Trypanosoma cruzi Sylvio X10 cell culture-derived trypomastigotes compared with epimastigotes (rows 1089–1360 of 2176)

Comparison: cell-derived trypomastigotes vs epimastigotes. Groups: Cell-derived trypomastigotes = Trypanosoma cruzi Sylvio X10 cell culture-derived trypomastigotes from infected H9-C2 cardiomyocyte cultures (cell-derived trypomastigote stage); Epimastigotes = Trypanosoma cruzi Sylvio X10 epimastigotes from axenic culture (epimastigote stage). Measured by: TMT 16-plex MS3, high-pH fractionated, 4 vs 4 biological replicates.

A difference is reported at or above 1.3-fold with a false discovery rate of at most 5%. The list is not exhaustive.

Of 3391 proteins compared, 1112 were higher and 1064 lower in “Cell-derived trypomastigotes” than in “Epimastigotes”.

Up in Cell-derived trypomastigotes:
Flagellar radial spoke protein 4/6 (C4B63_51g174): 2.3×, 4/4 agree; Sialidase domain-containing protein (ECC02_010260): 2.3×, 4/4 agree; EF-hand domain-containing protein (C4B63_63g39): 2.3×, 4/4 agree; Putative phosphomannomutase-like protein (C3747_63g149): 2.3×, 4/4 agree; GPI ethanolamine phosphate transferase 3 (Tc00.1047053507667.11): 2.3×, 4/4 agree; Sperm-tail PG-rich repeat (C4B63_2g150): 2.2×, 4/4 agree; Cleavage and polyadenylation specificity factor subunit 5 (ECC02_004614): 2.2×, 4/4 agree; Lysine--tRNA ligase (TCDM_08178): 2.2×, 4/4 agree; Uncharacterized protein (C3747_83g82): 2.2×, 4/4 agree; BAP29/BAP31 transmembrane domain-containing protein (Tc00.1047053508065.40): 2.2×, 4/4 agree; valine--tRNA ligase (C3747_28g19): 2.2×, 4/4 agree; Isovaleryl-coA dehydrogenase (TCDM_08009): 2.2×, 4/4 agree; Dynein light chain (C4B63_128g242c): 2.2×, 4/4 agree; Coatomer subunit gamma (C4B63_137g10): 2.2×, 4/4 agree; Heat shock protein 70 (Hsp70) (C4B63_2g289): 2.2×, 4/4 agree; Putative lysosomal alpha-mannosidase (C4B63_47g35): 2.2×, 4/4 agree; Putative sec1-like protein (C4B63_81g50): 2.2×, 4/4 agree; UTP--glucose-1-phosphate uridylyltransferase (TCDM_02411): 2.2×, 4/4 agree.
Mucin-associated surface protein (MASP) (C4B63_1g665): 2.2×, 4/4 agree; Uncharacterized protein (TCDM_01262): 2.2×, 4/4 agree; RNA helicase (TCDM_00773): 2.2×, 4/4 agree; Transcription elongation factor 1 homolog (C4B63_22g87): 2.2×, 4/4 agree; non-specific serine/threonine protein kinase (C4B63_7g98): 2.2×, 4/4 agree; Pre-mRNA-splicing factor 18 (C4B63_76g136): 2.2×, 4/4 agree; tRNA ligase phosphodiesterase domain-containing protein (C4B63_178g43): 2.2×, 4/4 agree; Flagellum-adhesion glycoprotein (TCDM_03244): 2.2×, 4/4 agree; Ribonucleoside-diphosphate reductase small chain (TCDM_08240): 2.2×, 4/4 agree; GTP-binding nuclear protein (Tc00.1047053509455.80): 2.2×, 4/4 agree; Uncharacterized protein (C4B63_18g203): 2.2×, 4/4 agree; CH-like domain-containing protein (C4B63_4g467): 2.2×, 4/4 agree; Polyprenyl synthase (TCDM_00509): 2.2×, 4/4 agree; Putative 14-3-3 protein 2 (C4B63_70g95): 2.2×, 4/4 agree; ABC transporter (TCDM_01947): 2.2×, 4/4 agree; Calpain cysteine peptidase (TCDM_04625): 2.2×, 4/4 agree; Putative ras-related protein RAB1A (C4B63_45g134): 2.2×, 4/4 agree; 60S ribosomal protein L35, putative (Tc00.1047053509979.90): 2.2×, 4/4 agree.
Dipeptidyl-peptidase 8-like serine peptidase (TCDM_08288): 2.2×, 4/4 agree; Putative Ras-related protein Rab5A (Rab5): 2.2×, 4/4 agree; Uncharacterized protein (TCDM_06910): 2.2×, 4/4 agree; Translation initiation factor eIF2B subunit gamma (C4B63_6g259): 2.2×, 4/4 agree; Glucosidase 2 subunit beta (TCDM_01282): 2.2×, 4/4 agree; Phosphoglycerate kinase (TCDM_14526): 2.2×, 4/4 agree; ARM-like helical domain-containing protein (TCDM_01035): 2.2×, 4/4 agree; Uncharacterized protein (TCDM_07694): 2.2×, 4/4 agree; Heat shock factor binding protein 1 (C3747_71g797c): 2.1×, 4/4 agree; Dynein intermediate chain 1, axonemal (C4B63_28g54): 2.1×, 4/4 agree; Putative dynein heavy chain (C4B63_175g20): 2.1×, 4/4 agree; Fibronectin type-III domain-containing protein (TCDM_07917): 2.1×, 4/4 agree; Putative actin (C3747_62g185): 2.1×, 4/4 agree; Putative dynein heavy chain (C4B63_6g500): 2.1×, 4/4 agree; Mitochondrial RNA binding complex 1 subunit (TCDM_02875): 2.1×, 4/4 agree; C2 domain-containing protein (C4B63_14g167): 2.1×, 4/4 agree; Activator of Hsp90 ATPase AHSA1-like N-terminal domain-containing protein (C3747_18g224): 2.1×, 4/4 agree; Reticulon-like protein (C3747_28g85): 2.1×, 4/4 agree.
Uncharacterized protein (C4B63_2g1634c): 2.1×, 4/4 agree; Dynein heavy chain (TCDM_01139): 2.1×, 4/4 agree; MATH domain-containing protein (C4B63_196g30): 2.1×, 4/4 agree; U-rich RNA-binding protein UBP-2 (C4B63_19g101): 2.1×, 4/4 agree; Translocon-associated protein subunit beta (C4B63_18g210): 2.1×, 4/4 agree; PDEase domain-containing protein (TCDM_05529): 2.1×, 4/4 agree; peptidylprolyl isomerase (Tc00.1047053511825.63): 2.1×, 4/4 agree; Uncharacterized protein (TCDM_11736): 2.1×, 4/4 agree; Thioredoxin domain-containing protein (TCDM_14035): 2.1×, 4/4 agree; Putative NADH-dependent fumarate reductase (C4B63_15g18): 2.1×, 4/4 agree; EF-hand domain-containing protein (C4B63_39g354): 2.1×, 4/4 agree; Putative Thioesterase superfamily (C3747_103g77): 2.1×, 4/4 agree; DUF4833 domain-containing protein (TCDM_05593): 2.1×, 4/4 agree; Phosphodiesterase (A0A6B7FNM3): 2.1×, 4/4 agree; Uncharacterized protein (TCDM_03716): 2.1×, 4/4 agree; ATP-dependent 6-phosphofructokinase (pfk): 2.1×, 4/4 agree; Uncharacterized protein (TCDM_04890): 2.1×, 4/4 agree; C3H1-type domain-containing protein (C3747_147g82): 2.1×, 4/4 agree.
Dynein light chain roadblock (TCDM_14415): 2.1×, 4/4 agree; Uncharacterized protein (TCDM_00002): 2.1×, 4/4 agree; Putative ATP-dependent zinc metallopeptidase (C3747_98g95): 2.1×, 4/4 agree; Glucose-regulated protein 78 (TCDM_08367): 2.1×, 4/4 agree; Uncharacterized protein (Tc00.1047053509671.110): 2.1×, 4/4 agree; Abnormal spindle-like microcephaly-associated protein ASH domain-containing protein (TCDM_04803): 2.1×, 4/4 agree; EF-hand domain-containing protein (C4B63_85g66): 2.1×, 4/4 agree; Serine/threonine-protein phosphatase 4 regulatory subunit 4 (C4B63_28g47): 2.1×, 4/4 agree; Calreticulin (C4B63_104g78): 2.1×, 4/4 agree; V-type proton ATPase subunit G (C3747_21g16): 2.1×, 4/4 agree; Non-specific serine/threonine protein kinase (C4B63_122g17): 2.1×, 4/4 agree; Putative cytidine deaminase-like protein (C4B63_339g2): 2.1×, 4/4 agree; Ras-related protein Rab-14 (C3747_136g78): 2.1×, 4/4 agree; Uncharacterized protein (C4B63_21g60): 2.1×, 4/4 agree; Inositol-1-monophosphatase (TCDM_03084): 2.1×, 4/4 agree; adenylate cyclase (C4B63_14g12): 2.1×, 4/4 agree; Putative importin beta-1 subunit (C4B63_47g73): 2.1×, 4/4 agree; AMMECR1 domain-containing protein (C3747_12g40): 2.1×, 4/4 agree.
Putative epsin (C4B63_19g80): 2.1×, 4/4 agree; U6 snRNA-associated Sm-like protein LSm5p (TCDM_14199): 2.1×, 4/4 agree; Splicing factor 3A, putative (Tc00.1047053507023.230): 2.1×, 4/4 agree; FYVE-type domain-containing protein (C4B63_80g30): 2.1×, 4/4 agree; Peroxisomal ATPase PEX1 (C4B63_7g318): 2.1×, 4/4 agree; Kinesin (TCDM_02122): 2×, 4/4 agree; Uncharacterized protein (Tc00.1047053506327.50): 2×, 4/4 agree; Elongation factor 1-gamma (EF-1-gamma), putative (Tc00.1047053510073.50): 2×, 4/4 agree; Ubiquitin-conjugating enzyme e2 (TCDM_14074): 2×, 4/4 agree; Uncharacterized protein (C4B63_42g225): 2×, 4/4 agree; Putative 40S ribosomal protein S15A (C3747_13g841c): 2×, 4/4 agree; Growth arrest-specific protein 8 domain-containing protein (TCDM_03159): 2×, 4/4 agree; Uncharacterized protein (C3747_2g282): 2×, 4/4 agree; FHA domain-containing protein (TCDM_09201): 2×, 4/4 agree; non-specific serine/threonine protein kinase (Tc00.1047053508153.400): 2×, 4/4 agree; Adenylosuccinate synthetase (TCDM_08690): 2×, 4/4 agree; Putative ubiquitin hydrolase (C3747_41g116): 2×, 4/4 agree; Signal peptidase complex subunit 3 (Tc00.1047053507143.10): 2×, 4/4 agree.
Uncharacterized protein (TCDM_00263): 2×, 4/4 agree; Poly-zinc finger protein 2 (TCDM_14244): 2×, 4/4 agree; Probable eukaryotic initiation factor 4A (MOQ_001322): 2×, 4/4 agree; Amino acid tansporter (C4B63_19g201): 2×, 4/4 agree; Protein kinase A catalytic subunit isoform 1, putative (Tc00.1047053508461.310): 2×, 4/4 agree; Putative transcription elongation factor (C4B63_28g48): 2×, 4/4 agree; Paraflagellar rod component, putative (MOQ_005557): 2×, 4/4 agree; Calmodulin (CALA2): 2×, 4/4 agree; Uncharacterized protein (C4B63_31g107): 2×, 4/4 agree; STOP axonemal protein (Tc00.1047053511903.190): 2×, 4/4 agree; Flagellar Member 3 (C4B63_133g50): 2×, 4/4 agree; mannose-6-phosphate isomerase (TCDM_05062): 2×, 4/4 agree; Meiosis-specific nuclear structural protein 1 (C4B63_18g208): 2×, 4/4 agree; Fibronectin type-III domain-containing protein (C3747_115g107): 2×, 4/4 agree; Putative ADP-ribosylation factor-like protein (C4B63_18g305): 2×, 4/4 agree; PhoD-like phosphatase metallophosphatase domain-containing protein (C4B63_4g233): 2×, 4/4 agree; nicotinate phosphoribosyltransferase (C4B63_48g23): 2×, 4/4 agree; 6-phosphofructo-2-kinase/fructose-2 (TCDM_01367): 2×, 4/4 agree.
Leucine-rich repeat-containing protein 51 (TCDM_08186): 2×, 4/4 agree; phosphopyruvate hydratase (TCDM_04067): 2×, 4/4 agree; IC97/Casc1 N-terminal domain-containing protein (TCDM_02459): 2×, 4/4 agree; Uncharacterized protein (TCDM_06825): 2×, 4/4 agree; Radial spoke protein RSP9 (Tc00.1047053507649.10): 2×, 4/4 agree; Putative monoglyceride lipase (C3747_336g6): 2×, 4/4 agree; Uncharacterized protein (TCDM_08190): 2×, 4/4 agree; Uncharacterized protein (Tc00.1047053511727.50): 2×, 4/4 agree; Uncharacterized protein (TCDM_02478): 2×, 4/4 agree; Glycerol-3-phosphate dehydrogenase (C4B63_112g36): 2×, 4/4 agree.

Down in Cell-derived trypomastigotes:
Serine peptidase (C4B63_42g240): 2×, 4/4 agree; RRM domain-containing protein (ECC02_006460): 2×, 4/4 agree; VPS37 C-terminal domain-containing protein (ECC02_004886): 2×, 4/4 agree; Putative monothiol glutaredoxin (C3747_61g192): 2×, 4/4 agree; Putative Midasin (C4B63_22g288): 2×, 4/4 agree; Vacuolar ATP synthase subunit d (TCDM_03646): 2×, 4/4 agree; Uncharacterized protein (TCDM_04343): 2×, 4/4 agree; Uncharacterized protein (Tc00.1047053509331.74): 2×, 4/4 agree; TFIIS N-terminal domain-containing protein (ECC02_007016): 2×, 4/4 agree; Uncharacterized protein (C4B63_7g146): 2×, 4/4 agree; Diphosphomevalonate decarboxylase (C4B63_4g383): 2×, 4/4 agree; Probable imidazolonepropionase (Tc00.1047053508741.140): 2×, 4/4 agree; Putative acyl-CoA dehydrogenase, mitochondrial (C4B63_45g211): 2×, 4/4 agree; Pentacotripeptide-repeat region of PRORP domain-containing protein (C4B63_14g218): 2×, 4/4 agree; Enoyl reductase (ER) domain-containing protein (ECC02_001644): 2×, 4/4 agree; NUC153 domain-containing protein (C4B63_8g62): 2×, 4/4 agree; SRP9 domain-containing protein (C4B63_34g316): 2×, 4/4 agree; Peptidase S54 rhomboid domain-containing protein (MOQ_001111): 2×, 4/4 agree; La RNA binding protein (TCDM_04685): 2×, 4/4 agree; Uncharacterized protein (TCDM_01302): 2×, 4/4 agree; Putative retrotransposon hot spot (RHS) protein (C4B63_53g216): 2×, 4/4 agree; mRNA (guanine-N(7))-methyltransferase (C3747_43g94): 2×, 4/4 agree; Plant heme peroxidase family profile domain-containing protein (C4B63_43g153): 2×, 4/4 agree; Mak10 subunit (TCDM_09229): 2×, 4/4 agree; Pre-mRNA-splicing factor 38 (ECC02_000657): 2×, 4/4 agree; methylcrotonoyl-CoA carboxylase (TCDM_00642): 2×, 4/4 agree; Leucine zipper transcription factor-like protein 1 (C4B63_6g573): 2×, 4/4 agree; Mitochondrial import receptor subunit (TCDM_04545): 2×, 4/4 agree.
Putative enoyl-CoA hydratase, mitochondrial (C3747_18g145): 2×, 4/4 agree; Uncharacterized protein (TCDM_01337): 2×, 4/4 agree; non-specific serine/threonine protein kinase (Tc00.1047053507541.30): 1.9×, 4/4 agree; Uncharacterized protein (TCDM_08806): 1.9×, 4/4 agree; inositol-3-phosphate synthase (TCDM_08270): 1.9×, 4/4 agree; RNA helicase (C4B63_7g282): 1.9×, 4/4 agree; AAA ATPase, putative (Tc00.1047053506755.160): 1.9×, 4/4 agree; Putative calpain-like cysteine peptidase (C3747_9g255): 1.9×, 4/4 agree; Peptide deformylase (C3747_148g104): 1.9×, 4/4 agree; Proteasome activator complex subunit 4 C-terminal domain-containing protein (C3747_15g227): 1.9×, 4/4 agree; FCP1 homology domain-containing protein (C3747_35g254): 1.9×, 4/4 agree; GAF domain-containing protein (ECC02_005432): 1.9×, 4/4 agree; HTH OST-type domain-containing protein (C4B63_93g66): 1.9×, 4/4 agree; Methyltransferase (C4B63_101g10): 1.9×, 4/4 agree; 60S ribosomal protein L30, putative (Tc00.1047053503453.30): 1.9×, 4/4 agree; Uncharacterized protein (C4B63_54g80): 1.9×, 4/4 agree; Basal body protein (ECC02_005150): 1.9×, 4/4 agree; Cathepsin B-like protease (tccb): 1.9×, 4/4 agree; TATA-binding protein interacting (TIP20) domain-containing protein (TCDM_03179): 1.9×, 4/4 agree; Methyltransferase type 11 domain-containing protein (C3747_324g15): 1.9×, 4/4 agree; Uncharacterized protein (Tc00.1047053506753.180): 1.9×, 4/4 agree; Uncharacterized protein (TCDM_00071): 1.9×, 4/4 agree; Uncharacterized protein (TCDM_04359): 1.9×, 4/4 agree; Putative retrotransposon hot spot protein (RHS,) (C4B63_96g92): 1.9×, 4/4 agree; 40S ribosomal protein S12 (Tc00.1047053508551.20): 1.9×, 4/4 agree; Putative retrotransposon hot spot (RHS) protein (C4B63_43g74): 1.9×, 4/4 agree; Glycylpeptide N-tetradecanoyltransferase (C3747_2g537): 1.9×, 4/4 agree; RING-type domain-containing protein (C4B63_4g533): 1.9×, 4/4 agree.
40S ribosomal protein S3 (C3747_193g64): 1.9×, 4/4 agree; Putative translation initiation factor EIF-2b alpha subunit (C3747_202g17): 1.9×, 4/4 agree; Putative aldehyde dehydrogenase (C3747_40g144): 1.9×, 4/4 agree; Uncharacterized protein (TCDM_07641): 1.9×, 4/4 agree; Putative agmatinase (C3747_152g81): 1.9×, 4/4 agree; PQ loop repeat protein (C4B63_24g218): 1.9×, 4/4 agree; Mitochondrial ATP-dependent zinc metallopeptidase (TCDM_07302): 1.9×, 4/4 agree; UBX domain-containing protein (C3747_47g117): 1.9×, 4/4 agree; Putative 60S ribosomal protein L18 (C3747_19g168): 1.9×, 4/4 agree; 1-acyl-sn-glycerol-3-phosphate acyltransferase, putative (Tc00.1047053509157.60): 1.9×, 4/4 agree; Putative retrotransposon hot spot (RHS) protein (C4B63_250g25): 1.9×, 4/4 agree; Ribulose-phosphate 3-epimerase (Tc00.1047053509213.70): 1.9×, 4/4 agree; Mitochondrial DNA topoisomerase II (C4B63_55g26): 1.9×, 4/4 agree; Tetratricopeptide SHNi-TPR domain-containing protein (C4B63_40g52): 1.9×, 4/4 agree; Mitochondrial RNA binding protein 1 (C4B63_28g112): 1.9×, 4/4 agree; ATP-dependent protease ATPase subunit HslU2 (C3747_74g75): 1.9×, 4/4 agree; HIT-type domain-containing protein (C3747_1g429): 1.9×, 4/4 agree; Nodulin-like domain-containing protein (C4B63_51g207): 1.9×, 4/4 agree; 60S ribosomal protein L5, putative (Tc00.1047053509671.80): 1.9×, 4/4 agree; Uncharacterized protein (C4B63_11g305c): 1.9×, 4/4 agree; Iron-sulfur cluster assembly protein (TCDM_14114): 1.9×, 4/4 agree; DNL-type domain-containing protein (C4B63_11g473): 1.9×, 4/4 agree; DUF4139 domain-containing protein (TCDM_01508): 1.9×, 4/4 agree; Putative ubiquitin-like protein (C4B63_13g189): 1.9×, 4/4 agree; Putative retrotransposon hot spot (RHS) protein (C4B63_30g291): 1.9×, 4/4 agree; Mitochondrial RNA binding protein (Tc00.1047053507049.100): 1.9×, 4/4 agree; PFU domain-containing protein (TCDM_07237): 1.9×, 4/4 agree; RanBP2-type domain-containing protein (TCDM_03548): 1.9×, 4/4 agree.
Putative Cytochrome oxidase c subunit VIb (C3747_234g20): 1.9×, 4/4 agree; Eukaryotic translation initiation factor 3 subunit a (MOQ_000399): 1.9×, 4/4 agree; C2HC/C3H-type domain-containing protein (TCDM_07636): 1.9×, 4/4 agree; Uncharacterized protein (C4B63_34g366): 1.9×, 4/4 agree; DUF6787 domain-containing protein (C4B63_4g459): 1.9×, 4/4 agree; Putative ribosomal P protein AGP2beta-1 (C4B63_354g9): 1.9×, 4/4 agree; ER membrane protein complex subunit 1 (TCDM_02452): 1.9×, 4/4 agree; Present in the outer mitochondrial membrane proteome 11 (C4B63_2g436): 1.9×, 4/4 agree; Translation initiation factor eIF2B subunit delta (C4B63_281g8): 1.9×, 4/4 agree; Ubiquitin (TCDM_14369): 1.9×, 4/4 agree; Ubiquitin carboxyl-terminal hydrolase (TCDM_00861): 1.9×, 4/4 agree; 2-methoxy-6-polyprenyl-1,4-benzoquinol methylase, mitochondrial (C4B63_40g91): 1.8×, 4/4 agree; Uncharacterized protein (TCDM_08233): 1.8×, 4/4 agree; Glutamic acid rich protein (C4B63_21g86): 1.8×, 4/4 agree; 3-methyl-2-oxobutanoate dehydrogenase (2-methylpropanoyl-transferring) (Tc00.1047053506295.160): 1.8×, 4/4 agree; propanoyl-CoA C-acyltransferase (TCDM_08701): 1.8×, 4/4 agree; Putative 40S ribosomal protein S2 (C4B63_207g16): 1.8×, 4/4 agree; Peroxin-7 (C4B63_10g442): 1.8×, 4/4 agree; Protein phosphatase, putative (Tc00.1047053506925.150): 1.8×, 4/4 agree; J domain-containing protein (C4B63_8g471): 1.8×, 4/4 agree; Hsc70-interacting protein, putative (Tc00.1047053508409.210): 1.8×, 4/4 agree; Putative retrotransposon hot spot protein (RHS) (C4B63_131g51): 1.8×, 4/4 agree; Vacuolar protein sorting-associated protein-like, putative (Tc00.1047053506337.10): 1.8×, 4/4 agree; Ubiquinone biosynthesis protein (TCDM_05439): 1.8×, 4/4 agree; Phosphatidylinositol-4-phosphate 5-kinase, putative (Tc00.1047053503891.30): 1.8×, 4/4 agree; Putative vesicle transport v-SNARE protein (C4B63_61g20): 1.8×, 4/4 agree; Heat shock protein DNAJ (TCDM_01954): 1.8×, 4/4 agree; 40S ribosomal protein S13, putative (Tc00.1047053511291.90): 1.8×, 4/4 agree.
Putative 60S ribosomal protein L14 (C4B63_133g44): 1.8×, 4/4 agree; 60S ribosomal protein L7, putative (MOQ_001105): 1.8×, 4/4 agree; Putative cytochrome c1, heme protein, mitochondrial (C4B63_87g12): 1.8×, 4/4 agree; Putative ATP-dependent Clp protease subunit, heat shock protein 104 (HSP104) (C3747_435g4): 1.8×, 4/4 agree; Uncharacterized protein (TCDM_14410): 1.8×, 4/4 agree; hydroxymethylglutaryl-CoA lyase (C3747_25g80): 1.8×, 4/4 agree; Succinate dehydrogenase flavoprotein subunit (Tc00.1047053507951.160): 1.8×, 4/4 agree; CSD domain-containing protein (C4B63_52g137): 1.8×, 4/4 agree; Pru domain-containing protein (C4B63_233g5): 1.8×, 4/4 agree; Uncharacterized protein (MOQ_000029): 1.8×, 4/4 agree; Squalene monooxygenase (TCDM_04105): 1.8×, 4/4 agree; Putative retrotransposon hot spot protein (RHS,) (C4B63_80g59): 1.8×, 4/4 agree; Band 7 domain-containing protein (C3747_229g59): 1.8×, 4/4 agree; Putative 60S ribosomal protein L24 (C4B63_12g209): 1.8×, 4/4 agree; Glutathione peroxidase (C4B63_8g485): 1.8×, 4/4 agree; Fatty acyl-CoA reductase (C4B63_340g16): 1.8×, 4/4 agree; Glycine cleavage system H protein (C4B63_2g1360c): 1.8×, 4/4 agree; Heat shock protein 20 (TCDM_14195): 1.8×, 4/4 agree; Uncharacterized protein (C4B63_44g118): 1.8×, 4/4 agree; Putative surface antigen 2 (CA-2) (C4B63_189g13): 1.8×, 4/4 agree; Spliced leader RNA PSE-promoter transcription factor (TCDM_03997): 1.8×, 4/4 agree; Putative mitochondrial structure specific endonuclease I (SSE-1) (C4B63_43g142): 1.8×, 4/4 agree; Putative guanine-nucleotide-exchange-factor (C3747_299g11): 1.8×, 4/4 agree; DNA repair protein RAD50 (TCDM_04587): 1.8×, 4/4 agree.